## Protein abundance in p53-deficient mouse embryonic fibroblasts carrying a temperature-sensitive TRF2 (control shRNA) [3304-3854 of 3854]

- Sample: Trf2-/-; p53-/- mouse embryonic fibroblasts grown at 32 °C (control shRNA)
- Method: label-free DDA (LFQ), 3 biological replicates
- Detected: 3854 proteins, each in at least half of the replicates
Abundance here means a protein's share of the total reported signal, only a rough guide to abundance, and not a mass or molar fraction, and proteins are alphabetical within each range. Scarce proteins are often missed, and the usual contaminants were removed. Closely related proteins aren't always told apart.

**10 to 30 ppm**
- Aaas (Aladin)
- Abr (Active breakpoint cluster region-related protein)
- Acbd6 (Acyl-CoA-binding domain-containing protein 6)
- Acyp1 (Acylphosphatase-1)
- Aebp1 (Adipocyte enhancer-binding protein 1)
- Agap3 (Arf-GAP with GTPase, ANK repeat and PH domain-containing protein 3)
- Agk (Acylglycerol kinase, mitochondrial)
- Agpat4 (1-acyl-sn-glycerol-3-phosphate acyltransferase delta)
- Aida (Axin interactor, dorsalization-associated protein)
- Ak5 (Adenylate kinase isoenzyme 5)
- Akt1s1 (Proline-rich AKT1 substrate 1)
- Ano6 (Anoctamin-6)
- Antxr2 (Anthrax toxin receptor 2)
- Apba3 (Amyloid-beta A4 precursor protein-binding family A member 3)
- Apbb1ip (Amyloid beta A4 precursor protein-binding family B member 1-interacting protein)
- Appbp2 (Amyloid protein-binding protein 2)
- Arfgef1 (Brefeldin A-inhibited guanine nucleotide-exchange protein 1)
- Arhgef12 (Rho guanine nucleotide exchange factor 12)
- Arhgef17 (Rho guanine nucleotide exchange factor 17)
- Armc1 (Armadillo repeat-containing protein 1)
- Armc10 (Armadillo repeat-containing protein 10)
- Armcx3 (Armadillo repeat-containing X-linked protein 3)
- Armh3 (Armadillo-like helical domain-containing protein 3)
- Asrgl1 (Isoaspartyl peptidase/L-asparaginase)
- Atg3 (Ubiquitin-like-conjugating enzyme ATG3)
- Atp6v0a2 (V-type proton ATPase 116 kDa subunit a 2)
- Aurkb (Aurora kinase B)
- Bccip (BRCA2 and CDKN1A-interacting protein)
- Bcl2l1 (Bcl-2-like protein 1)
- Becn1 (Beclin-1)
- Bud13 (BUD13 homolog)
- Ca13 (Carbonic anhydrase 13)
- Cactin (Splicing factor Cactin)
- Calcoco1 (Calcium-binding and coiled-coil domain-containing protein 1)
- Camk2g/Camk2b (Calcium/calmodulin-dependent protein kinase type II subunit gamma)
- Camsap1 (Calmodulin-regulated spectrin-associated protein 1)
- Carnmt1 (Carnosine N-methyltransferase)
- Cavin3 (Caveolae-associated protein 3)
- Ccdc137 (Coiled-coil domain-containing protein 137)
- Ccdc167 (Coiled-coil domain-containing protein 167)
- Ccdc186 (Coiled-coil domain-containing protein 186)
- Ccdc9 (Coiled-coil domain-containing protein 9)
- Cdc42ep1 (Cdc42 effector protein 1)
- Cdk12 (Cyclin-dependent kinase 12)
- Cdk13 (Cyclin-dependent kinase 13)
- Cdk14 (Cyclin-dependent kinase 14)
- Cdk5 (Cyclin-dependent kinase 5)
- Celf2 (CUGBP Elav-like family member 2)
- Cenpc (Centromere protein C)
- Cep131 (Centrosomal protein of 131 kDa)
- Cep43 (Centrosomal protein 43)
- Chm (Rab proteins geranylgeranyltransferase component A 1)
- Chuk (Inhibitor of nuclear factor kappa-B kinase subunit alpha)
- Ciao1 (Probable cytosolic iron-sulfur protein assembly protein CIAO1)
- Ciao3 (Cytosolic iron-sulfur assembly component 3)
- Clasp2 (CLIP-associating protein 2)
- Clcn5 (H(+)/Cl(-) exchange transporter 5)
- Cnot3 (CCR4-NOT transcription complex subunit 3)
- Cnp (2',3'-cyclic-nucleotide 3'-phosphodiesterase)
- Cog5 (Conserved oligomeric Golgi complex subunit 5)
- Cog8 (Conserved oligomeric Golgi complex subunit 8)
- Commd10 (COMM domain-containing protein 10)
- Cox15 (Heme A synthase COX15)
- Cox7a2l (Cytochrome c oxidase subunit 7A2-like, mitochondrial)
- Ddx28 (Probable ATP-dependent RNA helicase DDX28)
- Ddx31 (ATP-dependent DNA helicase DDX31)
- Dennd10 (DENN domain-containing protein 10)
- Dhx8 (ATP-dependent RNA helicase DHX8)
- Dip2a (Disco-interacting protein 2 homolog A)
- Dip2b (Disco-interacting protein 2 homolog B)
- Dlg3 (Disks large homolog 3)
- Dnaja3 (DnaJ homolog subfamily A member 3, mitochondrial)
- Dnajc1 (DnaJ homolog subfamily C member 1)
- Dock5 (Dedicator of cytokinesis protein 5)
- DSCC1 (Sister chromatid cohesion protein DCC1)
- Dtx2 (Probable E3 ubiquitin-protein ligase DTX2)
- Dyrk1a (Dual specificity tyrosine-phosphorylation-regulated kinase 1A)
- Ehmt1 (Histone-lysine N-methyltransferase EHMT1)
- Eif2ak2 (Interferon-induced, double-stranded RNA-activated protein kinase)
- Eif2d (Eukaryotic translation initiation factor 2D)
- Eif4ebp2 (Eukaryotic translation initiation factor 4E-binding protein 2)
- Eml4 (Echinoderm microtubule-associated protein-like 4)
- Ep400 (E1A-binding protein p400)
- Ext2 (Exostosin-2)
- Eya3 (Protein phosphatase EYA3)
- Fam3a/Fam3d (Protein FAM3A)
- Fbxo22 (F-box only protein 22)
- Fem1b (Protein fem-1 homolog B)
- Fkbp14 (Peptidyl-prolyl cis-trans isomerase FKBP14)
- Fkbp15 (FK506-binding protein 15)
- Fn3krp (Ketosamine-3-kinase)
- Foxp4 (Forkhead box protein P4)
- Fra10ac1 (Protein FRA10AC1 homolog)
- Frmd4a (FERM domain-containing protein 4A)
- Frs2 (Fibroblast growth factor receptor substrate 2)
- Gclc (Glutamate--cysteine ligase catalytic subunit)
- Gemin6 (Gem-associated protein 6)
- Gga2 (ADP-ribosylation factor-binding protein GGA2)
- Gigyf1 (GRB10-interacting GYF protein 1)
- Gins2 (DNA replication complex GINS protein PSF2)
- Gins3 (DNA replication complex GINS protein PSF3)
- Gnaq (Guanine nucleotide-binding protein G(q) subunit alpha)
- Gne (Bifunctional UDP-N-acetylglucosamine 2-epimerase/N-acetylmannosamine kinase)
- Gosr1 (Golgi SNAP receptor complex member 1)
- Gpd1l (Glycerol-3-phosphate dehydrogenase 1-like protein)
- Gphn (Gephyrin)
- Gpsm2 (G-protein-signaling modulator 2)
- Gtse1 (G2 and S phase-expressed protein 1)
- Gvin1 (Interferon-induced very large GTPase 1)
- Hars2 (Histidine--tRNA ligase, mitochondrial)
- Haus3 (HAUS augmin-like complex subunit 3)
- Hdac3 (Histone deacetylase 3)
- Heatr5a (HEAT repeat-containing protein 5A)
- Heatr6 (HEAT repeat-containing protein 6)
- Higd1a (HIG1 domain family member 1A, mitochondrial)
- Hspbap1 (HSPB1-associated protein 1)
- Ift74 (Intraflagellar transport protein 74 homolog)
- Inppl1 (Phosphatidylinositol 3,4,5-trisphosphate 5-phosphatase 2)
- Ints9 (Integrator complex subunit 9)
- Ipo8 (Importin-8)
- Iqcb1 (IQ calmodulin-binding motif-containing protein 1)
- Irgq (Immunity-related GTPase family Q protein)
- Itm2b (Integral membrane protein 2B)
- Kank2 (KN motif and ankyrin repeat domain-containing protein 2)
- Katnb1 (Katanin p80 WD40 repeat-containing subunit B1)
- Kiaa1671 (Uncharacterized protein KIAA1671)
- Kif20b (Kinesin-like protein KIF20B)
- Kirrel1 (Kin of IRRE-like protein 1)
- Knop1 (Lysine-rich nucleolar protein 1)
- Kyat3 (Kynurenine--oxoglutarate transaminase 3)
- Lamb2 (Laminin subunit beta-2)
- Lamtor3 (Ragulator complex protein LAMTOR3)
- Larp4b (La-related protein 4B)
- Lats1 (Serine/threonine-protein kinase LATS1)
- Lox (Protein-lysine 6-oxidase)
- Maea (E3 ubiquitin-protein transferase MAEA)
- Man1b1 (Endoplasmic reticulum mannosyl-oligosaccharide 1,2-alpha-mannosidase)
- Man2c1 (Alpha-mannosidase 2C1)
- Map3k2 (Mitogen-activated protein kinase kinase kinase 2)
- Map3k7 (Mitogen-activated protein kinase kinase kinase 7)
- Map4k4 (Mitogen-activated protein kinase kinase kinase kinase 4)
- Mapk8ip3 (C-Jun-amino-terminal kinase-interacting protein 3)
- Med14 (Mediator of RNA polymerase II transcription subunit 14)
- Med16 (Mediator of RNA polymerase II transcription subunit 16)
- Med25 (Mediator of RNA polymerase II transcription subunit 25)
- Mgat1 (Alpha-1,3-mannosyl-glycoprotein 2-beta-N-acetylglucosaminyltransferase)
- Mia2 (Melanoma inhibitory activity protein 2)
- Mib1 (E3 ubiquitin-protein ligase MIB1)
- Micall2 (MICAL-like protein 2)
- Mios (GATOR2 complex protein MIOS)
- Mmab (Corrinoid adenosyltransferase MMAB)
- Mpg (DNA-3-methyladenine glycosylase)
- Mpp7 (MAGUK p55 subfamily member 7)
- Mrpl41 (Large ribosomal subunit protein mL41)
- Mrpl44 (Large ribosomal subunit protein mL44)
- Mrpl48 (Large ribosomal subunit protein mL48)
- Mrpl58 (Large ribosomal subunit protein mL62)
- Msra (Mitochondrial peptide methionine sulfoxide reductase)
- Mta1 (Metastasis-associated protein MTA1)
- Mtmr10 (Myotubularin-related protein 10)
- Mtmr6 (Phosphatidylinositol-3,5-bisphosphate 3-phosphatase MTMR6)
- Mtr (Methionine synthase)
- Mxra8 (Matrix remodeling-associated protein 8)
- Naa16 (N-alpha-acetyltransferase 16, NatA auxiliary subunit)
- Naa30 (N-alpha-acetyltransferase 30)
- Ncam1 (Neural cell adhesion molecule 1)
- Ncapd3 (Condensin-2 complex subunit D3)
- Ncaph2 (Condensin-2 complex subunit H2)
- Ncor2 (Nuclear receptor corepressor 2)
- Ndc80 (Kinetochore protein NDC80 homolog)
- Ndufaf5 (Arginine-hydroxylase NDUFAF5, mitochondrial)
- Ndufc2 (NADH dehydrogenase [ubiquinone] 1 subunit C2)
- Necap1 (Adaptin ear-binding coat-associated protein 1)
- Necap2 (Adaptin ear-binding coat-associated protein 2)
- Nexn (Nexilin)
- Nfat5 (Nuclear factor of activated T-cells 5)
- Ngly1 (Peptide-N(4)-(N-acetyl-beta-glucosaminyl)asparagine amidase)
- Ngrn (Neugrin)
- Noa1 (Nitric oxide-associated protein 1)
- Nr3c1 (Glucocorticoid receptor)
- Nradd (Death domain-containing membrane protein NRADD)
- Nsd2 (Histone-lysine N-methyltransferase NSD2)
- Nsd3 (Histone-lysine N-methyltransferase NSD3)
- Nsrp1 (Nuclear speckle splicing regulatory protein 1)
- Nt5dc1 (5'-nucleotidase domain-containing protein 1)
- Ntan1 (Protein N-terminal asparagine amidohydrolase)
- Nuf2 (Kinetochore protein Nuf2)
- Numbl (Numb-like protein)
- Nusap1 (Nucleolar and spindle-associated protein 1)
- Orc4 (Origin recognition complex subunit 4)
- Osbpl11 (Oxysterol-binding protein-related protein 11)
- Osbpl2 (Oxysterol-binding protein-related protein 2)
- Otud5 (OTU domain-containing protein 5)
- Otud7b (OTU domain-containing protein 7B)
- Otulin (Ubiquitin thioesterase otulin)
- Papola (Poly(A) polymerase alpha)
- Pard3 (Partitioning defective 3 homolog)
- Paxbp1 (PAX3- and PAX7-binding protein 1)
- Pcca (Propionyl-CoA carboxylase alpha chain, mitochondrial)
- Pdcd2 (Programmed cell death protein 2)
- Pde8a (High affinity cAMP-specific and IBMX-insensitive 3',5'-cyclic phosphodiesterase 8A)
- Pdia5 (Protein disulfide-isomerase A5)
- Pdk1 ([Pyruvate dehydrogenase (acetyl-transferring)] kinase isozyme 1, mitochondrial)
- Pdp1 ([Pyruvate dehydrogenase [acetyl-transferring]]-phosphatase 1, mitochondrial)
- Pdzd8 (PDZ domain-containing protein 8)
- Peak1 (Inactive tyrosine-protein kinase PEAK1)
- Peg3 (Paternally-expressed gene 3 protein)
- Phc2 (Polyhomeotic-like protein 2)
- Pigs (GPI-anchor transamidase component PIGS)
- Pip4k2b (Phosphatidylinositol 5-phosphate 4-kinase type-2 beta)
- Pip5k1a (Phosphatidylinositol 4-phosphate 5-kinase type-1 alpha)
- Pitpnm1 (Membrane-associated phosphatidylinositol transfer protein 1)
- Plcd1 (1-phosphatidylinositol 4,5-bisphosphate phosphodiesterase delta-1)
- Plekhh2 (Pleckstrin homology domain-containing family H member 2)
- Pmf1 (Polyamine-modulated factor 1)
- Pml (Protein PML)
- Pmm1 (Phosphomannomutase 1)
- Pofut1 (GDP-fucose protein O-fucosyltransferase 1)
- Poglut2 (Protein O-glucosyltransferase 2)
- Pola1 (DNA polymerase alpha catalytic subunit)
- Pold2 (DNA polymerase delta subunit 2)
- Pop4 (Ribonuclease P protein subunit p29)
- Ppil2 (RING-type E3 ubiquitin-protein ligase PPIL2)
- Ppp2r5a (Serine/threonine-protein phosphatase 2A 56 kDa regulatory subunit alpha isoform)
- Ppp4r3a (Serine/threonine-protein phosphatase 4 regulatory subunit 3A)
- Prmt9 (Protein arginine N-methyltransferase 9)
- Prr11 (Proline-rich protein 11)
- Ptprk (Receptor-type tyrosine-protein phosphatase kappa)
- Ptrh1 (Probable peptidyl-tRNA hydrolase)
- Pus10 (tRNA pseudouridine synthase Pus10)
- Q3TQI7 (Splicing factor C9orf78 homolog)
- Rab11fip5 (Rab11 family-interacting protein 5)
- Rabepk (Rab9 effector protein with kelch motifs)
- Rabgap1l (Rab GTPase-activating protein 1-like)
- Rabgef1 (Rab5 GDP/GTP exchange factor)
- Raf1 (RAF proto-oncogene serine/threonine-protein kinase)
- Ralbp1 (RalA-binding protein 1)
- Ranbp9 (Ran-binding protein 9)
- Rasa3 (Ras GTPase-activating protein 3)
- Rbm47 (RNA-binding protein 47)
- Rcor1/Rcor3 (REST corepressor 1)
- Rdh10 (Retinol dehydrogenase 10)
- Rdh13 (Retinol dehydrogenase 13)
- Reep3 (Receptor expression-enhancing protein 3)
- Relch (RAB11-binding protein RELCH)
- Rfx1 (MHC class II regulatory factor RFX1)
- Rnaseh2a (Ribonuclease H2 subunit A)
- Rnf214 (RING finger protein 214)
- Rpp38 (Ribonuclease P protein subunit p38)
- Rrp36 (Ribosomal RNA processing protein 36 homolog)
- Rufy2 (RUN and FYVE domain-containing protein 2)
- Sacs (Sacsin)
- Sap130 (Histone deacetylase complex subunit SAP130)
- Sash1 (SAM and SH3 domain-containing protein 1)
- Sbf1 (Myotubularin-related protein 5)
- Scara3 (Scavenger receptor class A member 3)
- Scrn1 (Secernin-1)
- Selenoo (Protein adenylyltransferase SelO, mitochondrial)
- Senp1 (Sentrin-specific protease 1)
- Septin6 (Septin-6)
- Serhl (Serine hydrolase-like protein)
- Setd2 (Histone-lysine N-methyltransferase SETD2)
- Sfswap (Splicing factor, suppressor of white-apricot homolog)
- Sgo1 (Shugoshin 1)
- Sh3pxd2a (SH3 and PX domain-containing protein 2A)
- Shcbp1 (SHC SH2 domain-binding protein 1)
- Sipa1l1 (Signal-induced proliferation-associated 1-like protein 1)
- Slc25a17 (Peroxisomal membrane protein PMP34)
- Slc25a22 (Mitochondrial glutamate carrier 1)
- Slc30a5 (Proton-coupled zinc antiporter SLC30A5)
- Slmap (Sarcolemmal membrane-associated protein)
- Smarcad1 (SWI/SNF-related matrix-associated actin-dependent regulator of chromatin subfamily A containing DEAD/H box 1)
- Smc5 (Structural maintenance of chromosomes protein 5)
- Smyd2 (N-lysine methyltransferase SMYD2)
- Snap29 (Synaptosomal-associated protein 29)
- Snx16 (Sorting nexin-16)
- Snx8 (Sorting nexin-8)
- Sorcs2 (VPS10 domain-containing receptor SorCS2)
- Sord (Sorbitol dehydrogenase)
- Sos1 (Son of sevenless homolog 1)
- Spin1 (Spindlin-1)
- Spout1 (28S rRNA (uridine-N(3))-methyltransferase)
- Srpk2 (SRSF protein kinase 2)
- Steap3 (Metalloreductase STEAP3)
- Stk10 (Serine/threonine-protein kinase 10)
- Stx8 (Syntaxin-8)
- Stxbp3 (Syntaxin-binding protein 3)
- Sumf1 (Formylglycine-generating enzyme)
- Supt7l (STAGA complex 65 subunit gamma)
- Supv3l1 (ATP-dependent RNA helicase SUPV3L1, mitochondrial)
- Swi5 (DNA repair protein SWI5 homolog)
- Taf6l (TAF6-like RNA polymerase II p300/CBP-associated factor-associated factor 65 kDa subunit 6L)
- Taf9/Taf9b (Transcription initiation factor TFIID subunit 9)
- Tanc1 (Protein TANC1)
- Tango6 (Transport and Golgi organization protein 6 homolog)
- Taok3 (Serine/threonine-protein kinase TAO3)
- Tapt1 (Transmembrane anterior posterior transformation protein 1)
- Tatdn1 (Deoxyribonuclease TATDN1)
- Tbc1d5 (TBC1 domain family member 5)
- Tcaf1 (TRPM8 channel-associated factor 1)
- Tcf12 (Transcription factor 12)
- Tent4b (Terminal nucleotidyltransferase 4B)
- Tfdp1 (Transcription factor Dp-1)
- Tgfbr2 (TGF-beta receptor type-2)
- Tgfbr3 (Transforming growth factor beta receptor type 3)
- Tgs1 (Trimethylguanosine synthase)
- Thada (tRNA (32-2'-O)-methyltransferase regulator THADA)
- Timeless (Protein timeless homolog)
- Tmed1 (Transmembrane emp24 domain-containing protein 1)
- Tmem209 (Transmembrane protein 209)
- Tmem259 (Membralin)
- Tmf1 (TATA element modulatory factor)
- Tnc (Tenascin)
- Tor1a (Torsin-1A)
- Tox4/Tox3 (TOX high mobility group box family member 4)
- Trappc1 (Trafficking protein particle complex subunit 1)
- Trappc12 (Trafficking protein particle complex subunit 12)
- Trim24 (Transcription intermediary factor 1-alpha)
- Trim3 (Tripartite motif-containing protein 3)
- Trim33 (E3 ubiquitin-protein ligase TRIM33)
- Trim56 (E3 ubiquitin-protein ligase TRIM56)
- Trio (Triple functional domain protein)
- Trrap (Transformation/transcription domain-associated protein)
- Tulp3 (Tubby-related protein 3)
- Txlng (Gamma-taxilin)
- Uaca (Uveal autoantigen with coiled-coil domains and ankyrin repeats)
- Uap1 (UDP-N-acetylhexosamine pyrophosphorylase)
- Ube2q1 (Ubiquitin-conjugating enzyme E2 Q1)
- Ubl7 (Ubiquitin-like protein 7)
- Ugt1a6/Ugt1a9/Ugt1a2/… (UDP-glucuronosyltransferase 1A6)
- Urb1 (Nucleolar pre-ribosomal-associated protein 1)
- Uri1 (Unconventional prefoldin RPB5 interactor)
- Usp24 (Ubiquitin carboxyl-terminal hydrolase 24)
- Usp30 (Ubiquitin carboxyl-terminal hydrolase 30)
- Usp36 (Ubiquitin carboxyl-terminal hydrolase 36)
- Vars2 (Valine--tRNA ligase, mitochondrial)
- Vcpip1 (Deubiquitinating protein VCPIP1)
- Vps11 (Vacuolar protein sorting-associated protein 11 homolog)
- Vps13c (Intermembrane lipid transfer protein VPS13C)
- Vps37c (Vacuolar protein sorting-associated protein 37C)
- Vps41 (Vacuolar protein sorting-associated protein 41 homolog)
- Vps45 (Vacuolar protein sorting-associated protein 45)
- Wdr37 (WD repeat-containing protein 37)
- Wdr62 (WD repeat-containing protein 62)
- Wfs1 (Wolframin)
- Wipi1 (WD repeat domain phosphoinositide-interacting protein 1)
- Xpo4 (Exportin-4)
- Ypel5 (Protein yippee-like 5)
- Ythdc2 (3'-5' RNA helicase YTHDC2)
- Zmym4 (Zinc finger MYM-type protein 4)

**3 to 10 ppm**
- Aars2 (Alanine--tRNA ligase, mitochondrial)
- Abcb1b/Abcb1a (ATP-dependent translocase ABCB1)
- Abcb7 (Iron-sulfur clusters transporter ABCB7, mitochondrial)
- Acap2 (Arf-GAP with coiled-coil, ANK repeat and PH domain-containing protein 2)
- Aftph (Aftiphilin)
- Akap10 (A-kinase anchor protein 10, mitochondrial)
- Akap9 (A-kinase anchor protein 9)
- Alkbh3 (Alpha-ketoglutarate-dependent dioxygenase alkB homolog 3)
- Ankrd13a (Ankyrin repeat domain-containing protein 13A)
- Anks1a (Ankyrin repeat and SAM domain-containing protein 1A)
- Ano8 (Anoctamin-8)
- Apaf1 (Apoptotic protease-activating factor 1)
- Apex2 (DNA-(apurinic or apyrimidinic site) endonuclease 2)
- Aplp2 (Amyloid beta precursor like protein 2)
- Arhgap12 (Rho GTPase-activating protein 12)
- Arhgap18 (Rho GTPase-activating protein 18)
- Arhgef10 (Rho guanine nucleotide exchange factor 10)
- Arid5b (AT-rich interactive domain-containing protein 5B)
- Arl6 (ADP-ribosylation factor-like protein 6)
- Arnt (Aryl hydrocarbon receptor nuclear translocator)
- Babam2 (BRISC and BRCA1-A complex member 2)
- Bag4 (BAG family molecular chaperone regulator 4)
- Bag5 (BAG family molecular chaperone regulator 5)
- Baz1a (Bromodomain adjacent to zinc finger domain protein 1A)
- Bin3 (Bridging integrator 3)
- Bmp2k (BMP-2-inducible protein kinase)
- Bpgm (Bisphosphoglycerate mutase)
- Bub1b (Mitotic checkpoint serine/threonine-protein kinase BUB1 beta)
- Capn7 (Calpain-7)
- Cars2 (Probable cysteine--tRNA ligase, mitochondrial)
- Cbl (E3 ubiquitin-protein ligase CBL)
- Cdc42ep4 (Cdc42 effector protein 4)
- Cdkn1b (Cyclin-dependent kinase inhibitor 1B)
- Cdkn2b (Cyclin-dependent kinase 4 inhibitor B)
- Cdyl (Chromodomain Y-like protein)
- Chd8 (Chromodomain-helicase-DNA-binding protein 8)
- Chek1 (Serine/threonine-protein kinase Chk1)
- Chid1 (Chitinase domain-containing protein 1)
- Chkb (Choline/ethanolamine kinase)
- Chtf18 (Chromosome transmission fidelity protein 18 homolog)
- Cog7 (Conserved oligomeric Golgi complex subunit 7)
- Commd3 (COMM domain-containing protein 3)
- Coq4 (Ubiquinone biosynthesis protein COQ4 homolog, mitochondrial)
- Coq5 (2-methoxy-6-polyprenyl-1,4-benzoquinol methylase, mitochondrial)
- Crebbp (Histone lysine acetyltransferase CREBBP)
- Cstf2t (Cleavage stimulation factor subunit 2 tau variant)
- Cth (Cystathionine gamma-lyase)
- Cxadr (Coxsackievirus and adenovirus receptor homolog)
- Dapk3 (Death-associated protein kinase 3)
- Dcxr (L-xylulose reductase)
- Ddx55 (ATP-dependent RNA helicase DDX55)
- Decr2 (Peroxisomal 2,4-dienoyl-CoA reductase [(3E)-enoyl-CoA-producing])
- Dgcr6 (Protein DGCR6)
- Dock9 (Dedicator of cytokinesis protein 9)
- Dtna/Dtnb (Dystrobrevin alpha)
- Dync2i2 (Cytoplasmic dynein 2 intermediate chain 2)
- Egln1 (Egl nine homolog 1)
- Ehbp1l1 (EH domain-binding protein 1-like protein 1)
- Eipr1 (EARP and GARP complex-interacting protein 1)
- Elf2 (ETS-related transcription factor Elf-2)
- Eml3 (Echinoderm microtubule-associated protein-like 3)
- Enpp5 (Ectonucleotide pyrophosphatase/phosphodiesterase family member 5)
- Eogt (EGF domain-specific O-linked N-acetylglucosamine transferase)
- Ephb4/Epha5/Epha8 (Ephrin type-B receptor 4)
- Epn2 (Epsin-2)
- Ergic3 (Endoplasmic reticulum-Golgi intermediate compartment protein 3)
- Espl1 (Separin)
- Ess2 (Splicing factor ESS-2 homolog)
- Exoc8 (Exocyst complex component 8)
- Exog (Nuclease EXOG, mitochondrial)
- Fbxo38 (F-box only protein 38)
- Fbxo4 (F-box only protein 4)
- Fbxw8 (F-box/WD repeat-containing protein 8)
- Fcho2 (F-BAR domain only protein 2)
- Fer (Tyrosine-protein kinase Fer)
- Fgd1 (FYVE, RhoGEF and PH domain-containing protein 1)
- Filip1l (Filamin A-interacting protein 1-like)
- Fmnl3 (Formin-like protein 3)
- Fsaf1 (40S small subunit processome assembly factor 1)
- Gfer (FAD-linked sulfhydryl oxidase ALR)
- Gga3 (ADP-ribosylation factor-binding protein GGA3)
- Gins1 (DNA replication complex GINS protein PSF1)
- Gle1 (mRNA export factor GLE1)
- Golga1 (Golgin subfamily A member 1)
- Gpsm1 (G-protein-signaling modulator 1)
- Gramd4 (GRAM domain-containing protein 4)
- Grk6 (G protein-coupled receptor kinase 6)
- Gtf3c2 (General transcription factor 3C polypeptide 2)
- Guf1 (Translation factor Guf1, mitochondrial)
- Haus5 (HAUS augmin-like complex subunit 5)
- Herc2 (E3 ubiquitin-protein ligase HERC2)
- Hip1r (Huntingtin-interacting protein 1-related protein)
- Incenp (Inner centromere protein)
- Inpp5b (Type II inositol 1,4,5-trisphosphate 5-phosphatase)
- Irf3 (Interferon regulatory factor 3)
- Irs1 (Insulin receptor substrate 1)
- Irs2 (Insulin receptor substrate 2)
- Kif1c (Kinesin-like protein KIF1C)
- Lactb (Serine beta-lactamase-like protein LACTB, mitochondrial)
- Ldah (Lipid droplet-associated hydrolase)
- Loxl1 (Lysyl oxidase homolog 1)
- Man1a2 (Mannosyl-oligosaccharide 1,2-alpha-mannosidase IB)
- Map1a (Microtubule-associated protein 1A)
- Mark3 (MAP/microtubule affinity-regulating kinase 3)
- Mecr (Enoyl-[acyl-carrier-protein] reductase, mitochondrial)
- Med12 (Mediator of RNA polymerase II transcription subunit 12)
- Med4 (Mediator of RNA polymerase II transcription subunit 4)
- Melk (Maternal embryonic leucine zipper kinase)
- Men1 (Menin)
- Mlh1 (DNA mismatch repair protein Mlh1)
- Mon1b (Vacuolar fusion protein MON1 homolog B)
- Mta3 (Metastasis-associated protein MTA3)
- Mvb12a (Multivesicular body subunit 12A)
- Mycbp2 (E3 ubiquitin-protein ligase MYCBP2)
- Mzt2 (Mitotic-spindle organizing protein 2)
- Nck1 (SH2/SH3 adapter protein Nck1)
- Neo1 (Neogenin)
- Nf2 (Merlin)
- Nfib (Nuclear factor 1 B-type)
- Nme7 (Nucleoside diphosphate kinase homolog 7)
- Notch2 (Neurogenic locus notch homolog protein 2)
- Npnt (Nephronectin)
- Nsun4 (5-cytosine rRNA methyltransferase NSUN4)
- Nsun5 (28S rRNA (cytosine-C(5))-methyltransferase)
- Nudt1 (Oxidized purine nucleoside triphosphate hydrolase)
- Nudt16 (U8 snoRNA-decapping enzyme)
- Nup42 (Nucleoporin NUP42)
- Orc1 (Origin recognition complex subunit 1)
- Pam (Peptidyl-glycine alpha-amidating monooxygenase)
- Pan3 (PAN2-PAN3 deadenylation complex subunit Pan3)
- Pcif1 (mRNA (2'-O-methyladenosine-N(6)-)-methyltransferase)
- Pex19 (Peroxisomal biogenesis factor 19)
- Phf10 (PHD finger protein 10)
- Pi4ka (Phosphatidylinositol 4-kinase alpha)
- Pik3c2a (Phosphatidylinositol 4-phosphate 3-kinase C2 domain-containing subunit alpha)
- Pithd1 (PITH domain-containing protein 1)
- Polr3b (DNA-directed RNA polymerase III subunit RPC2)
- Polr3h (DNA-directed RNA polymerase III subunit RPC8)
- Ppp1r12c (Protein phosphatase 1 regulatory subunit 12C)
- Prl2c2/Prl2c3/Prl2c5 (Prolactin-2C2)
- Prmt6 (Protein arginine N-methyltransferase 6)
- Q80WR5 (UPF0688 protein C1orf174 homolog)
- Q8R3Y5 (Uncharacterized protein C19orf47 homolog)
- Q9CRC3 (UPF0235 protein C15orf40 homolog)
- Rab39b (Ras-related protein Rab-39B)
- Rab3a (Ras-related protein Rab-3A)
- Rabl6 (Rab-like protein 6)
- Rgs10 (Regulator of G-protein signaling 10)
- Rictor (Rapamycin-insensitive companion of mTOR)
- Rilpl1 (RILP-like protein 1)
- Ripk2 (Receptor-interacting serine/threonine-protein kinase 2)
- Ripor1 (Rho family-interacting cell polarization regulator 1)
- Rlim (E3 ubiquitin-protein ligase RLIM)
- Rnf14 (E3 ubiquitin-protein ligase RNF14)
- Rrp8 (Ribosomal RNA-processing protein 8)
- Shc1 (SHC-transforming protein 1)
- Sipa1 (Signal-induced proliferation-associated protein 1)
- Slc38a10 (Solute carrier family 38 member 10)
- Slc4a2/Slc4a3 (Anion exchange protein 2)
- Smg7 (Nonsense-mediated mRNA decay factor SMG7)
- Smtn (Smoothelin)
- Sowahc (Ankyrin repeat domain-containing protein SOWAHC)
- Srebf2 (Sterol regulatory element-binding protein 2)
- Tab1 (TGF-beta-activated kinase 1 and MAP3K7-binding protein 1)
- Tars3 (Threonine--tRNA ligase 2, cytoplasmic)
- Tbc1d22a (TBC1 domain family member 22A)
- Tbl2 (Transducin beta-like protein 2)
- Tdp1 (Tyrosyl-DNA phosphodiesterase 1)
- Tdrd3 (Tudor domain-containing protein 3)
- Tfb2m (Dimethyladenosine transferase 2, mitochondrial)
- Tfe3 (Transcription factor E3)
- Timm29 (Mitochondrial import inner membrane translocase subunit Tim29)
- Tlk1 (Serine/threonine-protein kinase tousled-like 1)
- Tmem168 (Transmembrane protein 168)
- Trappc9 (Trafficking protein particle complex subunit 9)
- Trim2 (Tripartite motif-containing protein 2)
- Trim59 (Tripartite motif-containing protein 59)
- Trip4 (Activating signal cointegrator 1)
- Trmt5 (tRNA (guanine(37)-N(1))-methyltransferase)
- Tsc1 (Hamartin)
- Tst (Thiosulfate sulfurtransferase)
- Ttc21b (Tetratricopeptide repeat protein 21B)
- Ttyh3 (Protein tweety homolog 3)
- Tyw1 (S-adenosyl-L-methionine-dependent tRNA 4-demethylwyosine synthase TYW1)
- Ube2t (Ubiquitin-conjugating enzyme E2 T)
- Ubp1/Tfcp2 (Upstream-binding protein 1)
- Ubr1 (E3 ubiquitin-protein ligase UBR1)
- Unc119 (Protein unc-119 homolog A)
- Uxs1 (UDP-glucuronic acid decarboxylase 1)
- Vrk3 (Serine/threonine-protein kinase VRK3)
- Wdr4 (tRNA (guanine-N(7)-)-methyltransferase non-catalytic subunit WDR4)
- Wdr44 (WD repeat-containing protein 44)
- Wdtc1 (WD and tetratricopeptide repeats protein 1)
- Xiap (E3 ubiquitin-protein ligase XIAP)
- Xpc (DNA repair protein complementing XP-C cells homolog)
- Zfyve16 (Zinc finger FYVE domain-containing protein 16)
- Znf148 (Zinc finger protein 148)
- Znf598 (E3 ubiquitin-protein ligase ZNF598)
- Znhit2 (Zinc finger HIT domain-containing protein 2)
- Zyg11b (Protein zyg-11 homolog B)

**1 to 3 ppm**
- Znf346 (Zinc finger protein 346)